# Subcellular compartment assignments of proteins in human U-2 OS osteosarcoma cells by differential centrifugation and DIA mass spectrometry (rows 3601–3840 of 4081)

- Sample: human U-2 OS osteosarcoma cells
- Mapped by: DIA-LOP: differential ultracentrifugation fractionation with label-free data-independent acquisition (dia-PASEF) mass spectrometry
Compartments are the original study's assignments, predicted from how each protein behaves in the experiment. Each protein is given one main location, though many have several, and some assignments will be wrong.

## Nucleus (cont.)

| symbol | protein id | name | note |
| --- | --- | --- | --- |
| TSPYL1 | Q9H0U9 | Testis-specific Y-encoded-like protein 1 |  |
| TSPYL5 | Q86VY4 | Testis-specific Y-encoded-like protein 5 |  |
| TSR1 | Q2NL82 | Pre-rRNA-processing protein TSR1 homolog |  |
| TSR3 | Q9UJK0 | 18S rRNA aminocarboxypropyltransferase | UniProt's location: cytoplasm |
| TTC21B | Q7Z4L5 | Tetratricopeptide repeat protein 21B | UniProt's location: cytoplasm and cytoskeleton |
| TTC31 | Q49AM3 | Tetratricopeptide repeat protein 31 |  |
| TTF2 | Q9UNY4 | Transcription termination factor 2 |  |
| TTI1 | O43156 | TELO2-interacting protein 1 homolog | UniProt's location: cytoplasm |
| TTK | P33981 | Dual specificity protein kinase TTK |  |
| TUBD1 | Q9UJT1 | Tubulin delta chain |  |
| TUBE1 | Q9UJT0 | Tubulin epsilon chain | UniProt's location: cytoplasm and cytoskeleton |
| TUBG1 | P23258 | Tubulin gamma-1 chain | UniProt's location: cytoplasm and cytoskeleton |
| TUBGCP2 | Q9BSJ2 | Gamma-tubulin complex component 2 | UniProt's location: cytoplasm and cytoskeleton |
| TUBGCP3 | Q96CW5 | Gamma-tubulin complex component 3 | UniProt's location: cytoplasm and cytoskeleton |
| TUBGCP4 | Q9UGJ1 | Gamma-tubulin complex component 4 | UniProt's location: cytoplasm and cytoskeleton |
| TUBGCP5 | Q96RT8 | Gamma-tubulin complex component 5 | UniProt's location: cytoplasm and cytoskeleton |
| TUBGCP6 | Q96RT7 | Gamma-tubulin complex component 6 | UniProt's location: cytoplasm and cytoskeleton |
| TUFT1 | Q9NNX1 | Tuftelin | UniProt's location: secreted |
| TUT4 | Q5TAX3 | Terminal uridylyltransferase 4 |  |
| TUT7 | Q5VYS8 | Terminal uridylyltransferase 7 | UniProt's location: cytoplasm |
| TXLNA | P40222 | Alpha-taxilin |  |
| TXLNG | Q9NUQ3 | Gamma-taxilin |  |
| TXNL4A | P83876 | Thioredoxin-like protein 4A |  |
| TYW3 | Q6IPR3 | tRNA wybutosine-synthesizing protein 3 homolog |  |
| U2AF1 | Q01081 | Splicing factor U2AF 35 kDa subunit |  |
| U2AF2 | P26368 | Splicing factor U2AF 65 kDa subunit |  |
| U2SURP | O15042 | U2 snRNP-associated SURP motif-containing protein |  |
| UBAP2 | Q5T6F2 | Ubiquitin-associated protein 2 |  |
| UBAP2L | Q14157 | Ubiquitin-associated protein 2-like |  |
| UBASH3B | Q8TF42 | Ubiquitin-associated and SH3 domain-containing protein B |  |
| UBE2S | Q16763 | Ubiquitin-conjugating enzyme E2 S |  |
| UIMC1 | Q96RL1 | BRCA1-A complex subunit RAP80 |  |
| UNK | Q9C0B0 | RING finger protein unkempt homolog | UniProt's location: cytoplasm |
| UNKL | Q9H9P5 | Putative E3 ubiquitin-protein ligase UNKL |  |
| UPF1 | Q92900 | Regulator of nonsense transcripts 1 |  |
| UPF2 | Q9HAU5 | Regulator of nonsense transcripts 2 | UniProt's location: cytoplasm and perinuclear region |
| UPF3A | Q9H1J1 | Regulator of nonsense transcripts 3A |  |
| UPF3B | Q9BZI7 | Regulator of nonsense transcripts 3B |  |
| URI1 | O94763 | Unconventional prefoldin RPB5 interactor 1 |  |
| USP10 | Q14694 | Ubiquitin carboxyl-terminal hydrolase 10 |  |
| USP22 | Q9UPT9 | Ubiquitin carboxyl-terminal hydrolase 22 |  |
| USP37 | Q86T82 | Ubiquitin carboxyl-terminal hydrolase 37 |  |
| USP39 | Q53GS9 | Ubiquitin carboxyl-terminal hydrolase 39 |  |
| USP42 | Q9H9J4 | Ubiquitin carboxyl-terminal hydrolase 42 |  |
| UTP14A | Q9BVJ6 | U3 small nucleolar RNA-associated protein 14 homolog A |  |
| UTP15 | Q8TED0 | U3 small nucleolar RNA-associated protein 15 homolog |  |
| UTP18 | Q9Y5J1 | U3 small nucleolar RNA-associated protein 18 homolog |  |
| UTP20 | O75691 | Small subunit processome component 20 homolog |  |
| UTP23 | Q9BRU9 | rRNA-processing protein UTP23 homolog |  |
| UTP25 | Q68CQ4 | U3 small nucleolar RNA-associated protein 25 homolog |  |
| UTP3 | Q9NQZ2 | Something about silencing protein 10 |  |
| UTP4 | Q969X6 | U3 small nucleolar RNA-associated protein 4 homolog |  |
| UTP6 | Q9NYH9 | U3 small nucleolar RNA-associated protein 6 homolog |  |
| UXT | Q9UBK9 | Protein UXT |  |
| VAC14 | Q08AM6 | Protein VAC14 homolog | UniProt's location: endosome membrane and microsome membrane |
| VIPAS39 | Q9H9C1 | Spermatogenesis-defective protein 39 homolog | UniProt's location: cytoplasm and cytoplasmic vesicle |
| VIRMA | Q69YN4 | Protein virilizer homolog |  |
| VPS13D | Q5THJ4 | Intermembrane lipid transfer protein VPS13D |  |
| VPS33B | Q9H267 | Vacuolar protein sorting-associated protein 33B | UniProt's location: late endosome membrane and lysosome |
| VPS37B | Q9H9H4 | Vacuolar protein sorting-associated protein 37B | UniProt's location: late endosome membrane |
| VPS50 | Q96JG6 | Syndetin | UniProt's location: recycling endosome and membrane |
| VPS51 | Q9UID3 | Vacuolar protein sorting-associated protein 51 homolog | UniProt's location: Golgi and recycling endosome |
| VPS52 | Q8N1B4 | Vacuolar protein sorting-associated protein 52 homolog | UniProt's location: Golgi and endosome membrane |
| WAC | Q9BTA9 | WW domain-containing adapter protein with coiled-coil |  |
| WAPL | Q7Z5K2 | Wings apart-like protein homolog |  |
| WASF1 | Q92558 | Actin-binding protein WASF1 | UniProt's location: cytoplasm and cytoskeleton |
| WASL | O00401 | Actin nucleation-promoting factor WASL |  |
| WBP11 | Q9Y2W2 | WW domain-binding protein 11 |  |
| WDR12 | Q9GZL7 | Ribosome biogenesis protein WDR12 |  |
| WDR18 | Q9BV38 | WD repeat-containing protein 18 |  |
| WDR24 | Q96S15 | GATOR2 complex protein WDR24 | UniProt's location: lysosome |
| WDR3 | Q9UNX4 | WD repeat-containing protein 3 |  |
| WDR33 | Q9C0J8 | pre-mRNA 3' end processing protein WDR33 |  |
| WDR35 | Q9P2L0 | WD repeat-containing protein 35 | UniProt's location: cytoplasm and cytoskeleton |
| WDR36 | Q8NI36 | WD repeat-containing protein 36 |  |
| WDR43 | Q15061 | WD repeat-containing protein 43 |  |
| WDR5 | P61964 | WD repeat-containing protein 5 |  |
| WDR59 | Q6PJI9 | GATOR2 complex protein WDR59 | UniProt's location: lysosome |
| WDR74 | Q6RFH5 | WD repeat-containing protein 74 |  |
| WDR75 | Q8IWA0 | WD repeat-containing protein 75 |  |
| WDR82 | Q6UXN9 | WD repeat-containing protein 82 |  |
| WDR83 | Q9BRX9 | WD repeat domain-containing protein 83 |  |
| WDR89 | Q96FK6 | WD repeat-containing protein 89 |  |
| WHR1 | P49842 | Winged helix repair factor 1 |  |
| WIPF1 | O43516 | WAS/WASL-interacting protein family member 1 | UniProt's location: cytoplasmic vesicle and cytoplasm |
| WIPF2 | Q8TF74 | WAS/WASL-interacting protein family member 2 | UniProt's location: cytoplasm and cytoskeleton |
| WRAP73 | Q9P2S5 | WD repeat-containing protein WRAP73 | UniProt's location: cytoplasm and cytoskeleton |
| WRN | Q14191 | Bifunctional 3'-5' exonuclease/ATP-dependent helicase WRN |  |
| WTAP | Q15007 | Pre-mRNA-splicing regulator WTAP |  |
| WTIP | A6NIX2 | Wilms tumor protein 1-interacting protein |  |
| XAB2 | Q9HCS7 | Pre-mRNA-splicing factor SYF1 |  |
| XAGE1A | Q9HD64 | X antigen family member 1 |  |
| XRCC3 | O43542 | DNA repair protein XRCC3 |  |
| XRCC5 | P13010 | X-ray repair cross-complementing protein 5 |  |
| XRCC6 | P12956 | X-ray repair cross-complementing protein 6 |  |
| XRN1 | Q8IZH2 | 5'-3' exoribonuclease 1 | UniProt's location: cytoplasm |
| XRN2 | Q9H0D6 | 5'-3' exoribonuclease 2 |  |
| YAF2 | Q8IY57 | YY1-associated factor 2 |  |
| YBX1 | P67809 | Y-box-binding protein 1 |  |
| YBX2 | Q9Y2T7 | Y-box-binding protein 2 |  |
| YBX3 | P16989 | Y-box-binding protein 3 |  |
| YJU2 | Q9BW85 | Splicing factor YJU2 |  |
| YLPM1 | P49750 | YLP motif-containing protein 1 |  |
| YTHDC2 | Q9H6S0 | 3'-5' RNA helicase YTHDC2 | UniProt's location: cytoplasm and perinuclear region |
| YTHDF1 | Q9BYJ9 | YTH domain-containing family protein 1 | UniProt's location: cytoplasm and p-body |
| YTHDF3 | Q7Z739 | YTH domain-containing family protein 3 | UniProt's location: cytoplasm and cytosol |
| ZBTB1 | Q9Y2K1 | Zinc finger and BTB domain-containing protein 1 |  |
| ZBTB21 | Q9ULJ3 | Zinc finger and BTB domain-containing protein 21 |  |
| ZC2HC1A | Q96GY0 | Zinc finger C2HC domain-containing protein 1A |  |
| ZC3H11A | O75152 | Zinc finger CCCH domain-containing protein 11A |  |
| ZC3H13 | Q5T200 | Zinc finger CCCH domain-containing protein 13 |  |
| ZC3H14 | Q6PJT7 | Zinc finger CCCH domain-containing protein 14 |  |
| ZC3H3 | Q8IXZ2 | Zinc finger CCCH domain-containing protein 3 |  |
| ZC3H4 | Q9UPT8 | Zinc finger CCCH domain-containing protein 4 |  |
| ZC3H7A | Q8IWR0 | Zinc finger CCCH domain-containing protein 7A |  |
| ZC3H7B | Q9UGR2 | Zinc finger CCCH domain-containing protein 7B |  |
| ZC3H8 | Q8N5P1 | Zinc finger CCCH domain-containing protein 8 |  |
| ZC3HAV1L | Q96H79 | Zinc finger CCCH-type antiviral protein 1-like |  |
| ZCCHC17 | Q9NP64 | Zinc finger CCHC domain-containing protein 17 |  |
| ZCCHC2 | Q9C0B9 | Zinc finger CCHC domain-containing protein 2 |  |
| ZCCHC3 | Q9NUD5 | Zinc finger CCHC domain-containing protein 3 | UniProt's location: cytoplasm |
| ZCCHC4 | Q9H5U6 | rRNA N(6)-adenosine-methyltransferase ZCCHC4 |  |
| ZCCHC7 | Q8N3Z6 | Zinc finger CCHC domain-containing protein 7 |  |
| ZCCHC8 | Q6NZY4 | Zinc finger CCHC domain-containing protein 8 |  |
| ZCRB1 | Q8TBF4 | Zinc finger CCHC-type and RNA-binding motif-containing protein 1 |  |
| ZFC3H1 | O60293 | Zinc finger C3H1 domain-containing protein |  |
| ZFP36L2 | P47974 | mRNA decay activator protein ZFP36L2 |  |
| ZFR | Q96KR1 | Zinc finger RNA-binding protein |  |
| ZFYVE26 | Q68DK2 | Zinc finger FYVE domain-containing protein 26 | UniProt's location: cytoplasm and cytoskeleton |
| ZGPAT | Q8N5A5 | Zinc finger CCCH-type with G patch domain-containing protein |  |
| ZGRF1 | Q86YA3 | 5'-3' DNA helicase ZGRF1 |  |
| ZMAT2 | Q96NC0 | Zinc finger matrin-type protein 2 |  |
| ZNF207 | O43670 | BUB3-interacting and GLEBS motif-containing protein ZNF207 |  |
| ZNF277 | Q9NRM2 | Zinc finger protein 277 |  |
| ZNF318 | Q5VUA4 | Zinc finger protein 318 |  |
| ZNF326 | Q5BKZ1 | DBIRD complex subunit ZNF326 |  |
| ZNF346 | Q9UL40 | Zinc finger protein 346 |  |
| ZNF385A | Q96PM9 | Zinc finger protein 385A |  |
| ZNF574 | Q6ZN55 | Zinc finger protein 574 |  |
| ZNF598 | Q86UK7 | E3 ubiquitin-protein ligase ZNF598 | UniProt's location: cytoplasm and cytosol |
| ZNF608 | Q9ULD9 | Zinc finger protein 608 |  |
| ZNF609 | O15014 | Zinc finger protein 609 |  |
| ZNF638 | Q14966 | Zinc finger protein 638 |  |
| ZNF654 | Q8IZM8 | Zinc finger protein 654 |  |
| ZNF787 | Q6DD87 | Zinc finger protein 787 |  |
| ZNF830 | Q96NB3 | Zinc finger protein 830 |  |
| ZNFX1 | Q9P2E3 | NFX1-type zinc finger-containing protein 1 | UniProt's location: mitochondrion and cytoplasm |
| ZNHIT3 | Q15649 | Zinc finger HIT domain-containing protein 3 |  |
| ZNHIT6 | Q9NWK9 | Box C/D snoRNA protein 1 |  |
| ZSWIM8 | A7E2V4 | Zinc finger SWIM domain-containing protein 8 | UniProt's location: cytoplasm and cytosol |
| ZXDB | P98169 | Zinc finger X-linked protein ZXDB |  |

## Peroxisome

| gene name | accession | name | note |
| --- | --- | --- | --- |
| ABCD1 | P33897 | ATP-binding cassette sub-family D member 1 |  |
| ABCD3 | P28288 | ATP-binding cassette sub-family D member 3 |  |
| ACBD5 | Q5T8D3 | Acyl-CoA-binding domain-containing protein 5 |  |
| ACOT8 | O14734 | Acyl-coenzyme A thioesterase 8 |  |
| ACOX3 | O15254 | Peroxisomal acyl-coenzyme A oxidase 3 |  |
| DECR2 | Q9NUI1 | Peroxisomal 2,4-dienoyl-CoA reductase [(3E)-enoyl-CoA-producing] |  |
| DHRS4 | Q9BTZ2 | Dehydrogenase/reductase SDR family member 4 |  |
| DHRS7B | Q6IAN0 | Dehydrogenase/reductase SDR family member 7B | UniProt's location: endoplasmic reticulum |
| EHHADH | Q08426 | Peroxisomal bifunctional enzyme |  |
| FAR1 | Q8WVX9 | Fatty acyl-CoA reductase 1 |  |
| GNPAT | O15228 | Dihydroxyacetone phosphate acyltransferase |  |
| HACL1 | Q9UJ83 | 2-hydroxyacyl-CoA lyase 1 |  |
| HSD17B4 | P51659 | Peroxisomal multifunctional enzyme type 2 |  |
| KIF16B | Q96L93 | Kinesin-like protein KIF16B | UniProt's location: cytoplasm and cytoskeleton |
| LONP2 | Q86WA8 | Lon protease homolog 2, peroxisomal |  |
| PEX14 | O75381 | Peroxisomal membrane protein PEX14 |  |
| PEX16 | Q9Y5Y5 | Peroxisomal membrane protein PEX16 |  |
| PEX3 | P56589 | Peroxisomal biogenesis factor 3 |  |
| PXMP2 | Q9NR77 | Peroxisomal membrane protein 2 |  |
| SCP2 | P22307 | Sterol carrier protein 2 |  |
| SLC66A2 | Q8N2U9 | Solute carrier family 66 member 2 | UniProt's location: membrane |

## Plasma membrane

| symbol | protein id | protein name | note |
| --- | --- | --- | --- |
| ACSL4 | O60488 | Long-chain-fatty-acid--CoA ligase 4 |  |
| ACVR1 | Q04771 | Activin receptor type-1 |  |
| ADGRG1 | Q9Y653 | Adhesion G-protein coupled receptor G1 |  |
| ALCAM | Q13740 | CD166 antigen |  |
| ALDH3B1 | P43353 | Aldehyde dehydrogenase family 3 member B1 |  |
| ARFRP1 | Q13795 | ADP-ribosylation factor-related protein 1 | UniProt's location: Golgi |
| ARL15 | Q9NXU5 | ADP-ribosylation factor-like protein 15 |  |
| ATP1A1 | P05023 | Sodium/potassium-transporting ATPase subunit alpha-1 |  |
| ATP1A3 | P13637 | Sodium/potassium-transporting ATPase subunit alpha-3 |  |
| ATP1B1 | P05026 | Sodium/potassium-transporting ATPase subunit beta-1 |  |
| ATP1B3 | P54709 | Sodium/potassium-transporting ATPase subunit beta-3 |  |
| ATP2B1 | P20020 | Plasma membrane calcium-transporting ATPase 1 |  |
| ATP2B4 | P23634 | Plasma membrane calcium-transporting ATPase 4 |  |
| ATP2C1 | P98194 | Calcium-transporting ATPase type 2C member 1 | UniProt's location: Golgi |
| ATP6V0D1 | P61421 | V-type proton ATPase subunit d 1 |  |
| AXL | P30530 | Tyrosine-protein kinase receptor UFO |  |
| BCAM | P50895 | Basal cell adhesion molecule |  |
| BSG | P35613 | Basigin |  |
| BTN2A1 | Q7KYR7 | Butyrophilin subfamily 2 member A1 |  |
| C1orf21 | Q9H246 | Uncharacterized protein C1orf21 |  |
| CACNA2D1 | P54289 | Voltage-dependent calcium channel subunit alpha-2/delta-1 |  |
| CADM1 | Q9BY67 | Cell adhesion molecule 1 |  |
| CADM3 | Q8N126 | Cell adhesion molecule 3 |  |
| CADM4 | Q8NFZ8 | Cell adhesion molecule 4 |  |
| CAV1 | Q03135 | Caveolin-1 |  |
| CBARP | Q8N350 | Voltage-dependent calcium channel beta subunit-associated regulatory protein |  |
| CCBE1 | Q6UXH8 | Collagen and calcium-binding EGF domain-containing protein 1 |  |
| CCNY | Q8ND76 | Cyclin-Y |  |
| CCNYL1 | Q8N7R7 | Cyclin-Y-like protein 1 |  |
| CD151 | P48509 | CD151 antigen |  |
| CD276 | Q5ZPR3 | CD276 antigen |  |
| CD40 | P25942 | Tumor necrosis factor receptor superfamily member 5 |  |
| CD44 | P16070 | CD44 antigen |  |
| CD47 | Q08722 | Leukocyte surface antigen CD47 |  |
| CD58 | P19256 | Lymphocyte function-associated antigen 3 |  |
| CD59 | P13987 | CD59 glycoprotein |  |
| CD70 | P32970 | CD70 antigen |  |
| CDCA3 | Q99618 | Cell division cycle-associated protein 3 | UniProt's location: cytoplasm and cytosol |
| CDH2 | P19022 | Cadherin-2 |  |
| CHMP6 | Q96FZ7 | Charged multivesicular body protein 6 | UniProt's location: endomembrane system and endosome membrane |
| CHST6 | Q9GZX3 | Carbohydrate sulfotransferase 6 | UniProt's location: Golgi |
| CHSY3 | Q70JA7 | Chondroitin sulfate synthase 3 | UniProt's location: Golgi |
| CLDN12 | P56749 | Claudin-12 |  |
| CLDN4 | O14493 | Claudin-4 |  |
| CLU | P10909 | Clusterin |  |
| CSNK1G3 | Q9Y6M4 | Casein kinase I isoform gamma-3 | UniProt's location: cytoplasm |
| CSPG4 | Q6UVK1 | Chondroitin sulfate proteoglycan 4 |  |
| CTNNB1 | P35222 | Catenin beta-1 |  |
| CXADR | P78310 | Coxsackievirus and adenovirus receptor |  |
| DAG1 | Q14118 | Dystroglycan 1 |  |
| DCBLD2 | Q96PD2 | Discoidin, CUB and LCCL domain-containing protein 2 |  |
| DLG1 | Q12959 | Disks large homolog 1 |  |
| DNAJC5 | Q9H3Z4 | DnaJ homolog subfamily C member 5 |  |
| DSG2 | Q14126 | Desmoglein-2 |  |
| EFR3A | Q14156 | Protein EFR3 homolog A |  |
| EGFR | P00533 | Epidermal growth factor receptor |  |
| ELFN1 | P0C7U0 | Protein ELFN1 |  |
| ELOVL1 | Q9BW60 | Very long chain fatty acid elongase 1 | UniProt's location: endoplasmic reticulum |
| EMD | P50402 | Emerin | UniProt's location: nucleus |
| ENG | P17813 | Endoglin |  |
| ENTPD6 | O75354 | Ectonucleoside triphosphate diphosphohydrolase 6 |  |
| EPB41L2 | O43491 | Band 4.1-like protein 2 |  |
| EPB41L3 | Q9Y2J2 | Band 4.1-like protein 3 |  |
| EPHA2 | P29317 | Ephrin type-A receptor 2 |  |
| EPHB2 | P29323 | Ephrin type-B receptor 2 |  |
| ERBIN | Q96RT1 | Erbin |  |
| ERGIC1 | Q969X5 | Endoplasmic reticulum-Golgi intermediate compartment protein 1 | UniProt's location: endoplasmic reticulum and Golgi |
| ERGIC3 | Q9Y282 | Endoplasmic reticulum-Golgi intermediate compartment protein 3 | UniProt's location: endoplasmic reticulum and Golgi |